Chlorocebus sabaeus OXR1 (Oxidation resistance 1)

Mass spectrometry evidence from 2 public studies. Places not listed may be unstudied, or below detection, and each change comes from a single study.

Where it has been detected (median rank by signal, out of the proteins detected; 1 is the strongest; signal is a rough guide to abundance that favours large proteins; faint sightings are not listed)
- Vero E6 cells	no. 3200 of 6100 (1 study)
- Vero E6 cells (Chlorocebus sabaeus with Severe acute respiratory syndrome coronavirus 2)	no. 3500 of 6100 (1 study)
- COS-7 cells	no. 4600 of 7900 (1 study)